# Mus musculus Tlr1 – Toll-like receptor 1 [Q9EPQ1]

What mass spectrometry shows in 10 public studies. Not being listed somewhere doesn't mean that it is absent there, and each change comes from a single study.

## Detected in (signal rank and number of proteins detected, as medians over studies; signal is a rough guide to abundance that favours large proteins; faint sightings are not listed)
cortical GFP-negative cells [rank 1100 of 4700 (1 study)]
T-cell blasts [rank 2500 of 4100 (1 study)]
preosteoclasts [rank 3800 of 5600 (1 study)]
spinal cord macrophages [rank 5700 of 8400 (1 study)]

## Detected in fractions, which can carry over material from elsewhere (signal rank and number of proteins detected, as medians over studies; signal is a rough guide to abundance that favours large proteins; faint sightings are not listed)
T-cell blasts, exosomes [rank 880 of 3500 (1 study)]

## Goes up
bone marrow-derived macrophages differentiated in vitro with M-CSF from C57BL/6J mice | LPS (10 ng/ml, 24 h) vs untreated | 2x (n=4)
EpCAM+ colonic epithelial cells sorted from distal colon of C57BL/6 mice | wild-type C. rodentium-attached cells (6 dpi) vs uninfected | 1.4x (n=3)
EpCAM+ colonic epithelial cells sorted from distal colon of C57BL/6 mice | CRM12 C. rodentium-attached cells (6 dpi) vs uninfected | 1.4x (n=3)
MutuDC dendritic cell line from mouse | CpG vs mock | quantified only in CpG (n=3)

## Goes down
splenic follicular B cells from mice, sorted and activated in culture with anti-IgM and IL-4 for 24 h | Myc knockout vs control | 1.8x (n=3)
CD19+ B cells sorted from lymph nodes of adult C57BL/6 mice | LPS and IL-4 (24 h) vs naive | 2.4x (n=3)
EpCAM+ colonic epithelial cells sorted from distal colon of C57BL/6 mice | C. rodentium-attached vs non-attached cells, wild-type infection at 6 dpi | 1.7x (n=3)
EpCAM+ colonic epithelial cells sorted from distal colon of C57BL/6 mice | C. rodentium-attached vs non-attached cells, CRM12 infection at 6 dpi | 1.5x (n=3)
Hoxb8-immortalized myeloid progenitors from C57BL/6 mice differentiated into macrophages in culture | CCDC134 knockout vs control sgRen | 3.8x (n=4)
back skin of adult mice | cligosiban vs vehicle gel, both with imiquimod | 1.7x (n=6)

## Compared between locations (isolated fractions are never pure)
Mus musculus | GFP-positive interneurons vs GFP-negative cells, both sham | 9.9x lower (n=6)
Mus musculus T-cell blasts | TIS vs parental cell lysate | 3x higher (n=3)
Mus musculus T-cell blasts | exosomes vs parental cell lysate | 3.1x higher (n=3)
Mus musculus T-cell blasts | CD8+ vs CD4+ T-cell blast lysate | 3.4x higher (n=3)